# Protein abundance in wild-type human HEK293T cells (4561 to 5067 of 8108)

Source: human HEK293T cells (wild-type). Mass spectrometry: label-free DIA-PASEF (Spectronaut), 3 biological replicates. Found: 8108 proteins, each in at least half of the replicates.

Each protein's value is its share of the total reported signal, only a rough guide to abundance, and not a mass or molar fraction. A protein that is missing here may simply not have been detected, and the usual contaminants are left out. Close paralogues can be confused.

| Rank | Gene name | Accession | Amount (ppm) |
| --- | --- | --- | --- |
| 4561 | ZNF281 | Q9Y2X9 | 24 |
| 4562 | GUF1 | Q8N442 | 24 |
| 4563 | CBLL1 | Q75N03 | 24 |
| 4564 | TIPIN | Q9BVW5 | 24 |
| 4565 | RTTN | Q86VV8 | 24 |
| 4566 | DDX19B | Q9UMR2 | 23 |
| 4567 | SIRT2 | Q8IXJ6 | 23 |
| 4568 | SRA1 | B3KNT3 | 23 |
| 4569 | ZNF444 | Q8N0Y2 | 23 |
| 4570 | MRPL33 | O75394 | 23 |
| 4571 | ENPP4 | Q9Y6X5 | 23 |
| 4572 | TPBG | Q13641 | 23 |
| 4573 | NQO2 | P16083 | 23 |
| 4574 | RBM7 | Q9Y580 | 23 |
| 4575 | TBC1D7 | Q9P0N9 | 23 |
| 4576 | ZC3H7A | Q8IWR0 | 23 |
| 4577 | SDK2 | Q58EX2 | 23 |
| 4578 | NUDT10 | Q8NFP7 | 23 |
| 4579 | HIF1AN | Q9NWT6 | 23 |
| 4580 | EMC4 | Q5J8M3 | 23 |
| 4581 | NPTN | Q9UFM8 | 23 |
| 4582 | BOLA1 | Q9Y3E2 | 23 |
| 4583 | TTMP | Q5BVD1 | 23 |
| 4584 | TAF12 | Q16514 | 23 |
| 4585 | PTER | Q96BW5 | 23 |
| 4586 | UNC119 | Q13432 | 23 |
| 4587 | SRPRA | P08240 | 23 |
| 4588 | PIP4K2B | P78356 | 23 |
| 4589 | PCF11 | O94913 | 23 |
| 4590 | GALK2 | Q01415 | 23 |
| 4591 | GTPBP8 | Q8N3Z3 | 23 |
| 4592 | CROCC | Q5TZA2 | 23 |
| 4593 | TOR1A | O14656 | 23 |
| 4594 | SPAG1 | Q07617 | 23 |
| 4595 | ARID4B | Q4LE39 | 23 |
| 4596 | ANKRD52 | Q8NB46 | 23 |
| 4597 | A8K6D3 | A8K6D3 | 23 |
| 4598 | PASK | Q96RG2 | 23 |
| 4599 | ARMH3 | Q5T2E6 | 23 |
| 4600 | PABIR2 | Q7Z309 | 23 |
| 4601 | STX17 | P56962 | 23 |
| 4602 | ABCB10 | Q9NRK6 | 23 |
| 4603 | C2orf69 | Q8N8R5 | 23 |
| 4604 | MALSU1 | Q96EH3 | 23 |
| 4605 | C1D | Q13901 | 23 |
| 4606 | R3HDM1 | Q15032 | 23 |
| 4607 | FANCB | Q8NB91 | 23 |
| 4608 | TNIK | Q9UKE5 | 23 |
| 4609 | MBNL2 | A0A7P0T9I3 | 23 |
| 4610 | POP4 | O95707 | 23 |
| 4611 | MASTL | Q96GX5 | 23 |
| 4612 | PCGF6 | Q9BYE7 | 23 |
| 4613 | USP36 | Q9P275 | 23 |
| 4614 | GNAI1 | P63096 | 23 |
| 4615 | EPS8 | Q12929 | 23 |
| 4616 | RPP14 | O95059 | 23 |
| 4617 | SLC25A17 | O43808 | 23 |
| 4618 | PPP4R4 | Q6NUP7 | 23 |
| 4619 | FCHO2 | Q0JRZ9 | 23 |
| 4620 | CABIN1 | Q9Y6J0 | 23 |
| 4621 | COX7A2L | O14548 | 23 |
| 4622 | SZRD1 | Q7Z422 | 23 |
| 4623 | CENPU | Q71F23 | 23 |
| 4624 | IKBIP | Q70UQ0 | 23 |
| 4625 | CAMKK2 | Q96RR4 | 23 |
| 4626 | PPP1R12C | Q9BZL4 | 23 |
| 4627 | STX6 | O43752 | 23 |
| 4628 | ARPC1A | Q92747 | 23 |
| 4629 | USP1 | O94782 | 23 |
| 4630 | PRMT7 | Q9NVM4 | 23 |
| 4631 | IMPACT | A0A024RC24 | 23 |
| 4632 | NAF1 | Q96HR8 | 23 |
| 4633 | PCGF1 | Q9BSM1 | 23 |
| 4634 | MAGI3 | Q5TCQ9 | 23 |
| 4635 | SAP130 | Q9H0E3 | 23 |
| 4636 | EFNB1 | P98172 | 23 |
| 4637 | OARD1 | Q9Y530 | 23 |
| 4638 | APOBEC3B | Q9UH17 | 23 |
| 4639 | PLXNB2 | O15031 | 23 |
| 4640 | HSCB | Q8IWL3 | 23 |
| 4641 | YEATS2 | Q9ULM3 | 23 |
| 4642 | FSAF1 | Q8NDD1 | 23 |
| 4643 | FAM53C | Q9NYF3 | 23 |
| 4644 | SEPHS2 | Q99611 | 23 |
| 4645 | SMG5 | Q9UPR3 | 23 |
| 4646 | PGRMC2 | O15173 | 23 |
| 4647 | RAB39B | Q96DA2 | 23 |
| 4648 | MAGI1 | Q96QZ7 | 23 |
| 4649 | SPRYD7 | Q5W111 | 23 |
| 4650 | DIS3L2 | Q8IYB7 | 23 |
| 4651 | ZNF629 | Q9UEG4 | 23 |
| 4652 | RBMS2 | Q15434 | 23 |
| 4653 | CD9 | P21926 | 23 |
| 4654 | PLCB4 | Q15147 | 23 |
| 4655 | SMUG1 | Q53HV7 | 23 |
| 4656 | ND4 | A0A023I905 | 23 |
| 4657 | NAV1 | Q8NEY1 | 23 |
| 4658 | GNAZ | P19086 | 23 |
| 4659 | TMLHE | Q9NVH6 | 23 |
| 4660 | NADSYN1 | Q6IA69 | 23 |
| 4661 | LSG1 | Q9H089 | 23 |
| 4662 | SUOX | P51687 | 23 |
| 4663 | SASS6 | Q6UVJ0 | 23 |
| 4664 | TBC1D24 | Q9ULP9 | 23 |
| 4665 | CEP350 | Q5T2X4 | 23 |
| 4666 | TAF3 | Q5VWG9 | 23 |
| 4667 | GEMIN8 | Q9NWZ8 | 22 |
| 4668 | RAPH1 | Q70E73 | 22 |
| 4669 | MRPL17 | Q9NRX2 | 22 |
| 4670 | SLC9A6 | Q92581 | 22 |
| 4671 | NHSL3 | Q9P206 | 22 |
| 4672 | SH2B1 | Q9NRF2 | 22 |
| 4673 | LIN37 | Q96GY3 | 22 |
| 4674 | GDAP1 | Q8TB36 | 22 |
| 4675 | MRPS6 | P82932 | 22 |
| 4676 | SPG11 | Q96JI7 | 22 |
| 4677 | AP4B1 | Q9Y6B7 | 22 |
| 4678 | ACY1 | Q03154 | 22 |
| 4679 | CAMSAP1 | Q5T5Y3 | 22 |
| 4680 | BRD7 | Q9NPI1 | 22 |
| 4681 | SIX4 | Q9UIU6 | 22 |
| 4682 | TSC22D4 | Q9Y3Q8 | 22 |
| 4683 | SKP2 | Q13309 | 22 |
| 4684 | ENPP1 | P22413 | 22 |
| 4685 | CDC42EP4 | Q9H3Q1 | 22 |
| 4686 | ADAM10 | O14672 | 22 |
| 4687 | USP38 | Q8NB14 | 22 |
| 4688 | WWP2 | O00308 | 22 |
| 4689 | YTHDC1 | Q96MU7 | 22 |
| 4690 | TASOR2 | Q5VWN6 | 22 |
| 4691 | MED30 | Q96HR3 | 22 |
| 4692 | SLC35E1 | Q96K37 | 22 |
| 4693 | PYURF | Q96I23 | 22 |
| 4694 | HIP1R | O75146 | 22 |
| 4695 | RNF181 | Q9P0P0 | 22 |
| 4696 | RABGEF1 | Q9UJ41 | 22 |
| 4697 | TTC39C | Q8N584 | 22 |
| 4698 | WASF1 | Q92558 | 22 |
| 4699 | RBM19 | Q9Y4C8 | 22 |
| 4700 | KDM4A | O75164 | 22 |
| 4701 | OXNAD1 | Q96HP4 | 22 |
| 4702 | TXNL4B | Q9NX01 | 22 |
| 4703 | SPHK2 | Q9NRA0 | 22 |
| 4704 | CXorf38 | Q8TB03 | 22 |
| 4705 | MCTS2 | A0A3B3IRV3 | 22 |
| 4706 | SPCS1 | A0A5F9YFS9 | 22 |
| 4707 | SLC25A25 | Q6KCM7 | 22 |
| 4708 | DPYSL4 | O14531 | 22 |
| 4709 | BBS1 | Q8NFJ9 | 22 |
| 4710 | FAM76A | Q8TAV0 | 22 |
| 4711 | PCYOX1L | Q8NBM8 | 22 |
| 4712 | COCH | O43405 | 22 |
| 4713 | FBXO3 | Q9UK99 | 22 |
| 4714 | MAPT | P10636 | 22 |
| 4715 | SDHAF2 | Q9NX18 | 22 |
| 4716 | TBC1D23 | Q9NUY8 | 22 |
| 4717 | CDCA8 | Q53HL2 | 22 |
| 4718 | SMAD2 | Q15796 | 22 |
| 4719 | PTPN12 | Q05209 | 22 |
| 4720 | FBXL19 | Q6PCT2 | 22 |
| 4721 | DYNC2I1 | Q8WVS4 | 22 |
| 4722 | SURF1 | Q15526 | 22 |
| 4723 | PPP1R21 | Q6ZMI0 | 22 |
| 4724 | BPGM | P07738 | 22 |
| 4725 | GCSH | P23434 | 22 |
| 4726 | COA5 | Q86WW8 | 22 |
| 4727 | RUNDC1 | Q96C34 | 22 |
| 4728 | CKAP2L | Q8IYA6 | 22 |
| 4729 | NEDD1 | Q8NHV4 | 22 |
| 4730 | TMOD2 | Q9NZR1 | 22 |
| 4731 | MPZL1 | O95297 | 22 |
| 4732 | FBXO2 | Q9UK22 | 22 |
| 4733 | VTI1A | Q96AJ9 | 22 |
| 4734 | AKAP11 | Q9UKA4 | 22 |
| 4735 | DEGS1 | O15121 | 22 |
| 4736 | CLASRP | Q8N2M8 | 22 |
| 4737 | KMT2D | A0A8I5KSG1 | 22 |
| 4738 | ASCC1 | Q8N9N2 | 22 |
| 4739 | BAD | Q92934 | 22 |
| 4740 | LIPT2 | A6NK58 | 22 |
| 4741 | SH3GLB2 | Q9NR46 | 22 |
| 4742 | BCL7C | Q8WUZ0 | 22 |
| 4743 | PPIP5K2 | A0A8V8TMN4 | 22 |
| 4744 | RMI2 | Q96E14 | 22 |
| 4745 | SH3BP1 | Q9Y3L3 | 22 |
| 4746 | BRD9 | Q9H8M2 | 22 |
| 4747 | PLCL2 | Q9UPR0 | 22 |
| 4748 | ANO6 | Q4KMQ2 | 22 |
| 4749 | ZNF592 | Q92610 | 22 |
| 4750 | FUNDC1 | Q8IVP5 | 21 |
| 4751 | TJAP1 | Q5JTD0 | 21 |
| 4752 | RAB3D | O95716 | 21 |
| 4753 | NCOA6 | Q14686 | 21 |
| 4754 | ATG2A | Q2TAZ0 | 21 |
| 4755 | MRFAP1 | Q9Y605 | 21 |
| 4756 | CEP250 | Q9BV73 | 21 |
| 4757 | PAN2 | Q504Q3 | 21 |
| 4758 | KANK2 | Q63ZY3 | 21 |
| 4759 | ALKBH1 | Q13686 | 21 |
| 4760 | KLHL11 | Q9NVR0 | 21 |
| 4761 | NBEAL2 | Q6ZNJ1 | 21 |
| 4762 | TDRKH | Q9Y2W6 | 21 |
| 4763 | BPNT2 | Q9NX62 | 21 |
| 4764 | OSBPL2 | Q9H1P3 | 21 |
| 4765 | B4DXP9 | B4DXP9 | 21 |
| 4766 | ANKMY2 | Q8IV38 | 21 |
| 4767 | TDRD7 | Q8NHU6 | 21 |
| 4768 | N4BP1 | O75113 | 21 |
| 4769 | AGAP3 | Q96P47 | 21 |
| 4770 | BRMS1L | Q5PSV4 | 21 |
| 4771 | B7Z4U9 | B7Z4U9 | 21 |
| 4772 | TLE1 | Q04724 | 21 |
| 4773 | PSTPIP2 | Q9H939 | 21 |
| 4774 | REPIN1 | Q9BWE0 | 21 |
| 4775 | XIAP | P98170 | 21 |
| 4776 | CASP9 | P55211 | 21 |
| 4777 | KYAT1 | Q16773 | 21 |
| 4778 | IFT80 | Q9P2H3 | 21 |
| 4779 | TEX2 | Q8IWB9 | 21 |
| 4780 | ZNF143 | P52747 | 21 |
| 4781 | NEDD4L | Q96PU5 | 21 |
| 4782 | BDH1 | Q02338 | 21 |
| 4783 | FOXC1 | Q12948 | 21 |
| 4784 | CYTH1 | Q15438 | 21 |
| 4785 | PIGK | Q92643 | 21 |
| 4786 | E5KP25 | E5KP25 | 21 |
| 4787 | MED13 | Q9UHV7 | 21 |
| 4788 | ARRB1 | P49407 | 21 |
| 4789 | UBL5 | Q9BZL1 | 21 |
| 4790 | BCL10 | O95999 | 21 |
| 4791 | PRR3 | P79522 | 21 |
| 4792 | REL | Q04864 | 21 |
| 4793 | SLC30A6 | Q6NXT4 | 21 |
| 4794 | CASKIN2 | Q8WXE0 | 21 |
| 4795 | CPNE8 | Q86YQ8 | 21 |
| 4796 | WDR24 | Q96S15 | 21 |
| 4797 | AVL9 | Q8NBF6 | 21 |
| 4798 | ZBTB24 | O43167 | 21 |
| 4799 | PPIC | P45877 | 21 |
| 4800 | OCLN | Q16625 | 21 |
| 4801 | PNISR | Q8TF01 | 21 |
| 4802 | OXR1 | Q8N573 | 21 |
| 4803 | BBX | Q8WY36 | 21 |
| 4804 | PHF21A | Q96BD5 | 21 |
| 4805 | CHCHD6 | Q9BRQ6 | 21 |
| 4806 | RICTOR | Q6R327 | 21 |
| 4807 | SIRT6 | Q8N6T7 | 21 |
| 4808 | PARD3 | Q8TEW0 | 21 |
| 4809 | LAMB1 | P07942 | 21 |
| 4810 | RAB11FIP5 | A0A1B0GTL5 | 21 |
| 4811 | ATG16L1 | Q676U5 | 21 |
| 4812 | CIAO3 | Q9H6Q4 | 21 |
| 4813 | GTPBP2 | Q9BX10 | 21 |
| 4814 | SRSF8 | Q9BRL6 | 21 |
| 4815 | TTC21B | Q7Z4L5 | 21 |
| 4816 | CAMKK1 | Q8N5S9 | 21 |
| 4817 | COX1 | A0A343YSP6 | 21 |
| 4818 | B4E1Q1 | B4E1Q1 | 21 |
| 4819 | NABP2 | Q9BQ15 | 21 |
| 4820 | CALCOCO1 | Q9P1Z2 | 21 |
| 4821 | TARS3 | A2RTX5 | 21 |
| 4822 | PNPLA2 | Q96AD5 | 21 |
| 4823 | FYTTD1 | Q96QD9 | 21 |
| 4824 | GALNT2 | Q10471 | 21 |
| 4825 | NOVA1 | P51513 | 21 |
| 4826 | TRAPPC9 | Q96Q05 | 21 |
| 4827 | POT1 | Q9NUX5 | 21 |
| 4828 | ZDHHC5 | Q9C0B5 | 21 |
| 4829 | TRMT13 | Q9NUP7 | 21 |
| 4830 | GMEB1 | Q9Y692 | 21 |
| 4831 | OBSL1 | O75147 | 21 |
| 4832 | MTM1 | Q13496 | 21 |
| 4833 | PEX1 | O43933 | 21 |
| 4834 | TSC1 | Q92574 | 21 |
| 4835 | CACHD1 | Q5VU97 | 21 |
| 4836 | JAK1 | P23458 | 21 |
| 4837 | CDC42BPG | Q6DT37 | 21 |
| 4838 | RBL1 | P28749 | 21 |
| 4839 | ZCCHC9 | Q8N567 | 21 |
| 4840 | GCA | P28676 | 21 |
| 4841 | SLC4A2 | P04920 | 21 |
| 4842 | SMAD1 | Q15797 | 21 |
| 4843 | WHR1 | P49842 | 21 |
| 4844 | MKLN1 | Q9UL63 | 21 |
| 4845 | NOPCHAP1 | Q8N5I9 | 21 |
| 4846 | PHIP | Q8WWQ0 | 21 |
| 4847 | NDC80 | O14777 | 21 |
| 4848 | ACTMAP | Q5BKX5 | 21 |
| 4849 | OTUD5 | Q96G74 | 21 |
| 4850 | MAX | P61244 | 21 |
| 4851 | MRPL57 | Q9BQC6 | 21 |
| 4852 | GALT | P07902 | 21 |
| 4853 | TRMT2B | Q96GJ1 | 21 |
| 4854 | C1orf198 | Q9H425 | 21 |
| 4855 | FNDC3A | Q9Y2H6 | 21 |
| 4856 | SP2 | Q02086 | 21 |
| 4857 | CAMKMT | Q7Z624 | 21 |
| 4858 | KIF21A | Q7Z4S6 | 21 |
| 4859 | RAB3IP | Q96QF0 | 21 |
| 4860 | BRPF1 | P55201 | 21 |
| 4861 | WBP4 | O75554 | 21 |
| 4862 | SIMC1 | Q8NDZ2 | 21 |
| 4863 | MIA2 | Q96PC5 | 21 |
| 4864 | CTNNBIP1 | Q9NSA3 | 20 |
| 4865 | CCNC | P24863 | 20 |
| 4866 | CUL9 | Q8IWT3 | 20 |
| 4867 | FAM107B | Q9H098 | 20 |
| 4868 | MED8 | Q96G25 | 20 |
| 4869 | MTMR3 | Q13615 | 20 |
| 4870 | ITGA6 | P23229 | 20 |
| 4871 | HMGA2 | P52926 | 20 |
| 4872 | MAP7 | Q14244 | 20 |
| 4873 | CC2D1B | Q5T0F9 | 20 |
| 4874 | GPC1 | P35052 | 20 |
| 4875 | CDC25C | P30307 | 20 |
| 4876 | MCUB | Q9NWR8 | 20 |
| 4877 | FBXL12 | Q9NXK8 | 20 |
| 4878 | TMEM70 | Q9BUB7 | 20 |
| 4879 | ZNF574 | Q6ZN55 | 20 |
| 4880 | KATNAL1 | Q9BW62 | 20 |
| 4881 | ELL | P55199 | 20 |
| 4882 | CCDC51 | Q96ER9 | 20 |
| 4883 | PLCD3 | Q8N3E9 | 20 |
| 4884 | SPTLC2 | O15270 | 20 |
| 4885 | SPCS2 | Q15005 | 20 |
| 4886 | LRCH3 | Q96II8 | 20 |
| 4887 | GIT2 | Q14161 | 20 |
| 4888 | EHD3 | Q9NZN3 | 20 |
| 4889 | PIGS | Q96S52 | 20 |
| 4890 | PSMC3IP | Q9P2W1 | 20 |
| 4891 | CMTM6 | Q9NX76 | 20 |
| 4892 | AP3S2 | P59780 | 20 |
| 4893 | CAPN7 | Q9Y6W3 | 20 |
| 4894 | DUSP19 | Q8WTR2 | 20 |
| 4895 | EHHADH | Q08426 | 20 |
| 4896 | SETMAR | Q53H47 | 20 |
| 4897 | SMAD5 | Q99717 | 20 |
| 4898 | GGACT | Q9BVM4 | 20 |
| 4899 | ARL13B | Q3SXY8 | 20 |
| 4900 | FAM98C | Q17RN3 | 20 |
| 4901 | TAOK2 | Q9UL54 | 20 |
| 4902 | H1-2 | P16403 | 20 |
| 4903 | MECOM | Q03112 | 20 |
| 4904 | SUDS3 | Q9H7L9 | 20 |
| 4905 | DDB2 | Q92466 | 20 |
| 4906 | RBSN | Q9H1K0 | 20 |
| 4907 | PHAF1 | Q9BSU1 | 20 |
| 4908 | SMARCA2 | P51531 | 20 |
| 4909 | ALG1 | Q9BT22 | 20 |
| 4910 | IFT88 | Q13099 | 20 |
| 4911 | MTERF4 | Q7Z6M4 | 20 |
| 4912 | HOMEZ | Q8IX15 | 20 |
| 4913 | RAB2B | Q8WUD1 | 20 |
| 4914 | KIF20A | O95235 | 20 |
| 4915 | KCTD15 | Q96SI1 | 20 |
| 4916 | PHYHD1 | Q5SRE7 | 20 |
| 4917 | UBE2F | Q969M7 | 20 |
| 4918 | AKAP13 | Q12802 | 20 |
| 4919 | EMC9 | Q9Y3B6 | 20 |
| 4920 | PICK1 | Q9NRD5 | 20 |
| 4921 | TRIM11 | Q96F44 | 20 |
| 4922 | HSP90AB3P | Q58FF7 | 20 |
| 4923 | BUB1 | O43683 | 20 |
| 4924 | RPL22L1 | Q6P5R6 | 20 |
| 4925 | PMS2CL | Q68D20 | 20 |
| 4926 | BORCS6 | Q96GS4 | 20 |
| 4927 | HACE1 | Q8IYU2 | 20 |
| 4928 | EEPD1 | Q7L9B9 | 20 |
| 4929 | CETN2 | P41208 | 20 |
| 4930 | AP5B1 | Q2VPB7 | 20 |
| 4931 | KLHL22 | Q53GT1 | 20 |
| 4932 | LDAH | Q9H6V9 | 20 |
| 4933 | MAU2 | Q9Y6X3 | 20 |
| 4934 | SCYL3 | Q8IZE3 | 20 |
| 4935 | ADPGK | Q9BRR6 | 20 |
| 4936 | TBC1D22A | Q8WUA7 | 20 |
| 4937 | TBC1D25 | Q3MII6 | 20 |
| 4938 | HSD17B7 | P56937 | 20 |
| 4939 | TRPT1 | Q86TN4 | 20 |
| 4940 | ALG13 | Q9NP73 | 20 |
| 4941 | RTKN | Q9BST9 | 20 |
| 4942 | SNCG | O76070 | 20 |
| 4943 | CDKN2AIPNL | Q96HQ2 | 20 |
| 4944 | PON2 | Q15165 | 20 |
| 4945 | ANKRD13A | Q8IZ07 | 20 |
| 4946 | POFUT2 | Q9Y2G5 | 20 |
| 4947 | RBL2 | Q08999 | 20 |
| 4948 | AEBP2 | Q6ZN18 | 20 |
| 4949 | CLP1 | Q92989 | 20 |
| 4950 | APPL2 | Q8NEU8 | 20 |
| 4951 | SLITRK5 | O94991 | 20 |
| 4952 | MPRIP | B9EGI2 | 20 |
| 4953 | PNKD | Q8N490 | 20 |
| 4954 | AGAP1 | Q9UPQ3 | 20 |
| 4955 | RASAL2 | Q9UJF2 | 20 |
| 4956 | ITPRID2 | P28290 | 19 |
| 4957 | ARRDC1 | Q8N5I2 | 19 |
| 4958 | NFATC1 | O95644 | 19 |
| 4959 | B4DZJ6 | B4DZJ6 | 19 |
| 4960 | FLVCR1 | Q9Y5Y0 | 19 |
| 4961 | TRUB2 | O95900 | 19 |
| 4962 | NOL7 | Q9UMY1 | 19 |
| 4963 | C5orf24 | Q7Z6I8 | 19 |
| 4964 | RPAP2 | Q8IXW5 | 19 |
| 4965 | OXA1L | Q2M1J6 | 19 |
| 4966 | ZNF106 | Q9H2Y7 | 19 |
| 4967 | NKIRAS2 | Q9NYR9 | 19 |
| 4968 | CCNY | Q8ND76 | 19 |
| 4969 | KHNYN | O15037 | 19 |
| 4970 | MTCH1 | Q9NZJ7 | 19 |
| 4971 | SLC25A20 | O43772 | 19 |
| 4972 | SERGEF | Q9UGK8 | 19 |
| 4973 | STXBP5 | Q5T5C0 | 19 |
| 4974 | NDUFC2 | O95298 | 19 |
| 4975 | SPCS3 | P61009 | 19 |
| 4976 | SMCR8 | Q8TEV9 | 19 |
| 4977 | THAP11 | Q96EK4 | 19 |
| 4978 | MARCHF5 | Q9NX47 | 19 |
| 4979 | RAD51 | Q06609 | 19 |
| 4980 | POGLUT1 | Q8NBL1 | 19 |
| 4981 | KIF18B | Q86Y91 | 19 |
| 4982 | BTD | P43251 | 19 |
| 4983 | OSGEPL1 | Q9H4B0 | 19 |
| 4984 | RBMX2 | Q9Y388 | 19 |
| 4985 | ZHX2 | Q9Y6X8 | 19 |
| 4986 | NFATC3 | Q12968 | 19 |
| 4987 | ARHGEF6 | Q15052 | 19 |
| 4988 | ZNF703 | Q9H7S9 | 19 |
| 4989 | ZDHHC13 | Q8IUH4 | 19 |
| 4990 | BLOC1S1 | P78537 | 19 |
| 4991 | ACTR5 | Q9H9F9 | 19 |
| 4992 | SENP1 | Q9P0U3 | 19 |
| 4993 | PRPF18 | Q99633 | 19 |
| 4994 | PRKCZ | Q05513 | 19 |
| 4995 | KDM2A | Q9Y2K7 | 19 |
| 4996 | ALKBH3 | Q96Q83 | 19 |
| 4997 | CHDH | Q8NE62 | 19 |
| 4998 | TNFRSF10B | O14763 | 19 |
| 4999 | WDCP | Q9H6R7 | 19 |
| 5000 | WIPF2 | Q8TF74 | 19 |
| 5001 | NFKB2 | Q00653 | 19 |
| 5002 | NUCB1 | Q02818 | 19 |
| 5003 | HOXB9 | P17482 | 19 |
| 5004 | ZHX1 | Q9UKY1 | 19 |
| 5005 | OSCP1 | Q8WVF1 | 19 |
| 5006 | PEX5 | P50542 | 19 |
| 5007 | MAML1 | Q92585 | 19 |
| 5008 | PIP4P1 | Q86T03 | 19 |
| 5009 | DNAJC24 | Q6P3W2 | 19 |
| 5010 | PPP1R14A | Q96A00 | 19 |
| 5011 | RDH14 | Q9HBH5 | 19 |
| 5012 | RNASEL | Q05823 | 19 |
| 5013 | PPP1R35 | Q8TAP8 | 19 |
| 5014 | TEDC2 | Q7L2K0 | 19 |
| 5015 | WDR35 | Q9P2L0 | 19 |
| 5016 | CHMP1B | Q7LBR1 | 19 |
| 5017 | TMEM33 | P57088 | 19 |
| 5018 | ATAD2 | Q6PL18 | 19 |
| 5019 | ALKBH4 | Q9NXW9 | 19 |
| 5020 | VPS41 | P49754 | 19 |
| 5021 | MCM8 | Q9UJA3 | 19 |
| 5022 | ASB6 | Q9NWX5 | 19 |
| 5023 | RECQL5 | O94762 | 19 |
| 5024 | ZEB1 | P37275 | 19 |
| 5025 | CHCHD7 | Q9BUK0 | 19 |
| 5026 | GFPT2 | O94808 | 19 |
| 5027 | NT5C3A | Q9H0P0 | 19 |
| 5028 | FBXO21 | O94952 | 19 |
| 5029 | MRPS18C | Q9Y3D5 | 19 |
| 5030 | FBRS | J3KNZ9 | 19 |
| 5031 | SOS1 | Q07889 | 19 |
| 5032 | FYN | P06241 | 19 |
| 5033 | A0A1P7ZIM8 | A0A1P7ZIM8 | 19 |
| 5034 | DHX35 | Q9H5Z1 | 19 |
| 5035 | KHDC4 | Q7Z7F0 | 19 |
| 5036 | MOSPD2 | Q8NHP6 | 19 |
| 5037 | CLK3 | P49761 | 19 |
| 5038 | MTFR1 | Q15390 | 19 |
| 5039 | SBF1 | O95248 | 19 |
| 5040 | MLYCD | O95822 | 19 |
| 5041 | CHMP2A | O43633 | 19 |
| 5042 | LGALS3BP | Q08380 | 19 |
| 5043 | BUD13 | Q9BRD0 | 19 |
| 5044 | RIOK2 | Q9BVS4 | 19 |
| 5045 | STK32C | Q86UX6 | 19 |
| 5046 | WDR13 | Q9H1Z4 | 19 |
| 5047 | SEC11A | P67812 | 19 |
| 5048 | PKNOX1 | P55347 | 19 |
| 5049 | BIRC2 | E9PMH5 | 19 |
| 5050 | FPGS | Q05932 | 19 |
| 5051 | HELZ2 | Q9BYK8 | 19 |
| 5052 | EFNB2 | P52799 | 19 |
| 5053 | NCAM1 | P13591 | 19 |
| 5054 | H6PD | O95479 | 19 |
| 5055 | CDH1 | P12830 | 19 |
| 5056 | SLC27A2 | O14975 | 19 |
| 5057 | ZNF24 | A0A024RC47 | 19 |
| 5058 | CD59 | P13987 | 19 |
| 5059 | TOPBP1 | Q92547 | 19 |
| 5060 | PRKRIP1 | Q9H875 | 19 |
| 5061 | TEFM | Q96QE5 | 19 |
| 5062 | NUDT3 | O95989 | 19 |
| 5063 | STAG1 | Q8WVM7 | 19 |
| 5064 | PPP1R13L | Q8WUF5 | 19 |
| 5065 | MED18 | Q9BUE0 | 18 |
| 5066 | SYNGR1 | O43759 | 18 |
| 5067 | MED7 | O43513 | 18 |